ATP6V0A1 (V-type proton ATPase 116 kDa subunit a 1), Homo sapiens (entries 1 to 245 of 983)

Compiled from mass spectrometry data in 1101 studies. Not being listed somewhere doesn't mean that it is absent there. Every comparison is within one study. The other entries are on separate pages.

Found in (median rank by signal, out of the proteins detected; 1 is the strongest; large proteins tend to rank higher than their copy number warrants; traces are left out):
temporal cortex  rank 70 of 4800 (2 studies, 43 to 97)
premotor cortex  rank 79 of 3700 (1 study)
cerebral cortex  rank 150 of 5500 (5 studies, 92 to 300)
hippocampal graft (Homo sapiens with Mus musculus)  rank 180 of 7600 (1 study)
HEL cells  rank 160 of 5500 (1 study)
cerebellum  rank 170 of 3700 (5 studies, 130 to 300)
iris  rank 150 of 2800 (1 study)
prefrontal cortex  rank 120 of 1600 (3 studies, 75 to 890)
hippocampus  rank 200 of 4100 (4 studies, 160 to 1600)
Flp-In 293 cells  rank 280 of 7700 (1 study)
temporal lobe  rank 210 of 3800 (1 study)
frontal cortex  rank 200 of 3500 (6 studies, 110 to 540)
parietal cortex  rank 220 of 3700 (1 study)
brain  rank 270 of 4700 (5 studies, 180 to 850)
occipital cortex  rank 250 of 3800 (1 study)
amygdala  rank 170 of 1700 (1 study)
kidney tubules  rank 300 of 5000 (1 study)
valve interstitial cells  rank 410 of 7600 (1 study)
dentate gyrus  rank 330 of 4900 (1 study)
retinal pigment epithelium  rank 410 of 7100 (1 study)
HEK293 Flp-In cells  rank 460 of 8400 (1 study)
craniopharyngioma  rank 310 of 3600 (1 study)
kidney tubulointerstitium  rank 440 of 6800 (1 study)
substantia nigra  rank 310 of 3200 (4 studies, 180 to 410)
motor cortex  rank 300 of 3000 (1 study)
middle temporal gyrus  rank 320 of 3200 (1 study)
Purkinje cells  rank 340 of 3400 (1 study)
hepatic stellate cells  rank 470 of 6400 (1 study)
brain parenchyma  rank 140 of 570 (1 study)
iPSC-derived macrophages  rank 400 of 4500 (4 studies, 260 to 600)
kidney cortex  rank 410 of 4600 (2 studies, 290 to 540)
gastric tumor tissue  rank 240 of 1500 (1 study)
sensorimotor cortex  rank 360 of 3200 (1 study)
paraganglioma  rank 370 of 3500 (1 study)
K029A cells  rank 550 of 6600 (1 study)
white matter  rank 350 of 2600 (5 studies, 180 to 1500)
brainstem  rank 440 of 4000 (1 study)
medulloblastoma tumor  rank 670 of 8300 (1 study)
dorsolateral prefrontal cortex  rank 400 of 2800 (1 study)
iPSC-derived retinal pigment epithelium  rank 650 of 7600 (1 study)
macrophages  rank 470 of 3600 (2 studies, 390 to 540)
iPSC-derived neurons  rank 660 of 6900 (5 studies, 390 to 1100)
proximal tubular epithelial cells  rank 660 of 6400 (1 study)
UPMD2 cells  rank 470 of 3200 (1 study)
cortical organoids  rank 600 of 4900 (4 studies, 490 to 640)
renal proximal tubular epithelial cells  rank 740 of 7500 (1 study)
microglia  rank 730 of 7200 (1 study)
renal proximal tubular epithelial cells (Homo sapiens with BK polyomavirus)  rank 750 of 7500 (1 study)
pheochromocytoma cells  rank 520 of 3600 (1 study)
induced neurons  rank 660 of 5900 (5 studies, 440 to 1300)
cerebellar cortex  rank 350 of 1500 (1 study)
NB1 cells  rank 850 of 8300 (2 studies, 560 to 1100)
olfactory bulb  rank 520 of 3000 (2 studies, 400 to 640)
retina  rank 640 of 4100 (2 studies, 450 to 830)
92-1 cells  rank 550 of 2900 (1 study)
3D bone model  rank 600 of 3300 (1 study)
kidney tubular epithelial cells  rank 1000 of 9200 (1 study)
iPSC-derived microglia  rank 720 of 4800 (4 studies, 580 to 860)
brain capillary  rank 210 of 390 (1 study)
Ewing sarcoma cells  rank 920 of 7300 (1 study)
spinal cord  rank 310 of 820 (1 study)
skin tumor  rank 880 of 6500 (1 study)
D283 Med cells  rank 1100 of 9600 (1 study)
myospheres  rank 540 of 2500 (1 study)
Merkel cell carcinoma xenograft tumor (Homo sapiens with Mus musculus)  rank 1200 of 11000 (1 study)
hepatocyte-like cells  rank 640 of 3300 (1 study)
SK-MEL-28 cells  rank 960 of 7000 (2 studies, 760 to 1200)
adrenal medulla  rank 580 of 2400 (1 study)
cortical neurons  rank 550 of 2200 (1 study)
temporal artery  rank 780 of 4200 (1 study)
OV231 cells  rank 1000 of 7200 (1 study)
medulla oblongata  rank 670 of 2900 (1 study)
pancreatic neuroendocrine neoplasm  rank 1000 of 7000 (1 study)
WM239A cells  rank 1100 of 7200 (1 study)
pancreatic islets  rank 870 of 4700 (3 studies, 200 to 1700)
iPSC-derived dopaminergic neurons  rank 1200 of 8800 (1 study)
medulloblastoma  rank 1100 of 7700 (2 studies, 650 to 1600)
organotypic epidermis  rank 1100 of 6700 (1 study)
PeTa cells  rank 790 of 3700 (1 study)
occipital artery  rank 860 of 4200 (1 study)
osteoblasts  rank 1100 of 7100 (1 study)
meninges  rank 700 of 2800 (2 studies, 110 to 1300)
hepatic progenitor cells  rank 780 of 3400 (1 study)
WaGa cells (Homo sapiens with Merkel cell polyomavirus)  rank 870 of 4200 (1 study)
MKL-1 cells (Homo sapiens with Merkel cell polyomavirus)  rank 850 of 3900 (1 study)
kidney  rank 750 of 3100 (8 studies, middle half 550 to 900)
MNT-1 cells  rank 1000 of 5800 (2 studies, 960 to 1100)
monocyte-derived macrophages  rank 860 of 3900 (10 studies, middle half 660 to 1100)
urothelial tumor cells  rank 840 of 3700 (1 study)
iPSC-derived astrocytes  rank 1200 of 6800 (4 studies, 690 to 1400)
cardiac microtissue  rank 800 of 3300 (1 study)
bile duct  rank 950 of 4600 (1 study)
midbrain organoids  rank 940 of 4400 (2 studies, 780 to 1100)
bronchoalveolar lavage fluid  rank 970 of 4600 (1 study)
blood  rank 840 of 3400 (1 study)
iPSC-derived cardioids  rank 970 of 4600 (1 study)
iPSC-derived midbrain dopaminergic neurons  rank 1200 of 6800 (2 studies, 520 to 1900)
Flp-In T-REx 293 cells  rank 1300 of 8300 (1 study)
iPSC-derived midbrain progenitor cells  rank 1200 of 6700 (1 study)
glioblastoma tumor  rank 820 of 3100 (1 study)
iPSC-derived neural cells  rank 1300 of 8300 (1 study)
red blood cells  rank 350 of 550 (1 study)
neutrophils  rank 830 of 3100 (4 studies, 460 to 1300)
limbal epithelial stem cells  rank 960 of 4100 (1 study)
SW1710 cells  rank 760 of 2500 (1 study)
sputum  rank 770 of 2600 (1 study)
blood neutrophils  rank 950 of 3900 (8 studies, middle half 610 to 1200)
skin organoid epidermis  rank 1300 of 7100 (1 study)
vertebra bone marrow  rank 1100 of 5400 (1 study)
H460 cells  rank 1200 of 6500 (1 study)
iPSC-derived cortical neurons  rank 1100 of 5500 (2 studies, 85 to 2200)
intermediate monocytes  rank 990 of 4100 (1 study)
cultured adipocytes  rank 1200 of 6000 (1 study)
urothelial cells (Homo sapiens with BK polyomavirus)  rank 1400 of 7500 (1 study)
urothelial cells  rank 1400 of 7500 (1 study)
differentiated neurons  rank 900 of 3200 (1 study)
HFE145 cells  rank 780 of 2400 (1 study)
HCCLM3 cells  rank 1200 of 5800 (1 study)
induced hepatocytes  rank 1200 of 5900 (1 study)
VM-Cub-1 cells  rank 790 of 2400 (1 study)
Ishikawa cells  rank 1200 of 5400 (2 studies, 300 to 2100)
platelets  rank 970 of 3500 (5 studies, 680 to 1200)
N/TERT-1 keratinocytes  rank 1400 of 6900 (1 study)
UPMM3 cells  rank 940 of 3200 (1 study)
BT12 cells  rank 800 of 2400 (1 study)
COR-L24 cells  rank 1500 of 8500 (1 study)
cerebellar white matter  rank 500 of 890 (1 study)
urothelial tumoroids  rank 1000 of 3800 (1 study)
NUGC-4 cells  rank 810 of 2300 (1 study)
Huh7 cells (Homo sapiens with MERS coronavirus)  rank 1400 of 6900 (1 study)
lung adenocarcinoma cells  rank 1400 of 7100 (2 studies, 1200 to 1700)
differentiated neural progenitor cells  rank 1300 of 5900 (1 study)
MCF7 and T47D cells  rank 1500 of 7400 (1 study)
astrocytes  rank 1200 of 4800 (2 studies)
CHLA-266 cells  rank 910 of 2700 (1 study)
UPMM2 cells  rank 960 of 3000 (1 study)
entorhinal cortex  rank 1200 of 4800 (1 study)
Calu-3 cells  rank 1500 of 7400 (2 studies, 1200 to 1800)
THP-1 macrophages (Homo sapiens with Vaccinia virus)  rank 1500 of 7200 (1 study)
HFFF-TERT fibroblasts (Homo sapiens with human cytomegalovirus)  rank 1400 of 5800 (1 study)
bronchial epithelial cells (Homo sapiens with Severe acute respiratory syndrome-related coronavirus)  rank 1300 of 5400 (1 study)
adrenal gland  rank 1400 of 6300 (3 studies, 810 to 1800)
synovial membrane  rank 1500 of 7000 (1 study)
LS180 cells  rank 1900 of 11000 (1 study)
tubulointerstitium  rank 650 of 1300 (1 study)
colorectal cancer organoids  rank 1400 of 6300 (2 studies, 680 to 2200)
myotubes  rank 910 of 2500 (1 study)
patient-derived tumoroids  rank 1500 of 6600 (1 study)
pelvis bone marrow  rank 1300 of 5500 (1 study)
pleura  rank 1400 of 5500 (1 study)
astrocytes (Homo sapiens with Human immunodeficiency virus 1 with Severe acute respiratory syndrome coronavirus 2)  rank 1400 of 5600 (1 study)
astrocytes (Homo sapiens with Severe acute respiratory syndrome coronavirus 2)  rank 1400 of 5600 (1 study)
PEO1 cells  rank 1500 of 6300 (1 study)
neurons  rank 1400 of 5800 (1 study)
OMM2.5 cells  rank 1100 of 3400 (1 study)
MEG-01 cells  rank 1600 of 7300 (2 studies, 1300 to 1900)
HEK293A cells  rank 1200 of 4400 (1 study)
BE(2)-C cells  rank 1400 of 5400 (2 studies, 900 to 1900)
WI-38 cells  rank 950 of 2500 (1 study)
intestinal organoid monolayers (Homo sapiens with microbial community)  rank 1500 of 6300 (1 study)
melanoma  rank 1600 of 7300 (3 studies, 820 to 2800)
QBI-293 cells  rank 1600 of 7000 (1 study)
MRC-5 cells (Homo sapiens with Simian adenovirus Y25 with Severe acute respiratory syndrome coronavirus 2)  rank 1500 of 5900 (1 study)
cervical squamous cell carcinoma cells  rank 1500 of 6300 (1 study)
blood outgrowth endothelial cells  rank 1800 of 8300 (1 study)
HFFF2 cells (Homo sapiens with Human betaherpesvirus 5)  rank 1600 of 6800 (1 study)
epidermis  rank 840 of 1900 (3 studies, 560 to 1400)
double-positive cells  rank 1500 of 5800 (1 study)
cultured cancer cells  rank 1800 of 8300 (1 study)
placenta barrier model  rank 1600 of 7000 (1 study)
kidney organoids  rank 1300 of 4200 (1 study)
oocytes  rank 860 of 1900 (1 study)
MAST109 cells  rank 1800 of 8700 (1 study)
alveolar type 2 epithelial cells  rank 1000 of 2600 (1 study)
NCI-H660 cells  rank 1900 of 9500 (1 study)
Tig120 fibroblasts  rank 1200 of 3500 (1 study)
subplate  rank 580 of 830 (1 study)
pancreatic duct-like organoids  rank 1400 of 5200 (2 studies, 1000 to 1900)
BT-20 cells  rank 1800 of 8100 (1 study)
LGG275 astrocytoma cells  rank 1500 of 5300 (1 study)
iPSC-derived astrocytes (Homo sapiens with JC polyomavirus)  rank 1800 of 7600 (1 study)
Huh7 xenograft tumor (Homo sapiens with Mus musculus)  rank 1400 of 4400 (1 study)
KCNR cells  rank 1900 of 8700 (1 study)
bronchial epithelial cells (Homo sapiens with Severe acute respiratory syndrome coronavirus 2)  rank 1500 of 5400 (1 study)
cultured breast cell line  rank 1700 of 6900 (1 study)
exocrine pancreas  rank 1600 of 5800 (2 studies, 1300 to 1800)
infected red blood cells (Plasmodium falciparum with Homo sapiens)  rank 900 of 1900 (1 study)
RMG-1 cells  rank 1000 of 2500 (1 study)
skeletal muscle myotubes  rank 1200 of 3400 (2 studies, 930 to 1500)
endothelial colony forming cells  rank 1900 of 8300 (1 study)
OMM2.3 cells  rank 1200 of 3300 (1 study)
NCI-H23 cells  rank 1500 of 5400 (2 studies, 1500 to 1600)
dermal fibroblasts  rank 1600 of 5800 (7 studies, 560 to 2400)
iPSC-derived neuronal cells  rank 1800 of 7600 (1 study)
placental villi  rank 1200 of 3200 (1 study)
ARPE-19 cells  rank 1700 of 6600 (2 studies, 1400 to 2000)
MFM223 and MDA-MB-231 cells  rank 1800 of 6900 (1 study)
HFF-1 cells (Homo sapiens with Human betaherpesvirus 5)  rank 1500 of 5100 (1 study)
lentoid bodies  rank 2000 of 8700 (1 study)
bronchial epithelial cells  rank 1400 of 4600 (2 studies, 1300 to 1500)
SH-SY5Y cells  rank 1800 of 7300 (14 studies, middle half 1300 to 2300)
UMRC-2 cells  rank 1000 of 2400 (1 study)
CA1 region of hippocampus  rank 1600 of 5300 (1 study)
RPMI-8226 cells  rank 1700 of 6200 (2 studies, 1600 to 1700)
2-cell embryo  rank 1700 of 6100 (1 study)
293T cells (Homo sapiens with Severe acute respiratory syndrome coronavirus 2)  rank 1900 of 7600 (1 study)
H441 cells  rank 1900 of 7600 (3 studies, 1800 to 2400)
placental villi (Homo sapiens with Zika virus)  rank 1200 of 3200 (1 study)
glioblastoma primary cells  rank 1200 of 3200 (1 study)
Calu-3 cells (Homo sapiens with Severe acute respiratory syndrome coronavirus 2)  rank 1900 of 7400 (4 studies, 1500 to 2200)
mesenchymal stem cells  rank 1500 of 4800 (4 studies, 1100 to 2400)
bone marrow reticulocytes  rank 910 of 1700 (1 study)
GAMG cells  rank 1800 of 7000 (2 studies, 1100 to 2600)
trophectoderm-like cells  rank 2000 of 8600 (1 study)
Mast97 cells  rank 2100 of 8700 (1 study)
THP-1 macrophages  rank 1500 of 4900 (7 studies, 1100 to 1900)
olfactory neuroepithelial cells  rank 1200 of 2900 (1 study)
K562 cells  rank 1700 of 6100 (21 studies, middle half 1600 to 2200)
adipocytes  rank 1400 of 3700 (2 studies, 820 to 1900)
high-grade glioma  rank 1300 of 3500 (2 studies, 1200 to 1400)
cardiac endothelial cells  rank 2100 of 8400 (1 study)
coronary artery smooth muscle cells  rank 1300 of 3600 (2 studies, 960 to 1700)
IGROV1 cells  rank 1600 of 5200 (1 study)
pluripotent stem cell-derived neurons  rank 1400 of 4100 (1 study)
ReN-derived astrocytes  rank 1100 of 2300 (1 study)
peripheral blood mononuclear cells  rank 1800 of 6100 (4 studies, 1200 to 3300)
dermal microvascular endothelial cells  rank 1900 of 6700 (2 studies, 1600 to 2100)
RC-K8 cells  rank 2000 of 7800 (1 study)
EA.hy926 cells  rank 2000 of 7900 (2 studies, 1700 to 2300)
cerebral organoids  rank 1800 of 6100 (7 studies, 430 to 2000)
T47D cells  rank 1500 of 4300 (8 studies, middle half 1300 to 2200)
Huh7 cells (Homo sapiens with Severe acute respiratory syndrome coronavirus 2)  rank 2000 of 7600 (1 study)
HT-29 cells  rank 2000 of 7500 (5 studies, 1200 to 2600)
MEL202 R625G-DEG cells  rank 2000 of 7900 (1 study)
perirhinal cortex  rank 1600 of 4900 (1 study)
CHP-212 cells  rank 1000 of 1900 (1 study)
MKN45 cells  rank 1100 of 2400 (1 study)
22Rv1 cells  rank 1700 of 5100 (8 studies, middle half 1300 to 1900)
Hs 578T cells  rank 1800 of 5800 (1 study)
RD cells  rank 2000 of 7700 (2 studies, 2000 to 2100)
KM12 cells  rank 1700 of 5500 (2 studies, 1600 to 1900)
Huh7 cells (Homo sapiens with SARS coronavirus)  rank 1900 of 6500 (1 study)
liver metastasis  rank 2000 of 7000 (1 study)
HEK293 cells  rank 1800 of 6100 (43 studies, middle half 1400 to 2600)
trophoblast stem cells  rank 1700 of 5200 (2 studies, 860 to 2500)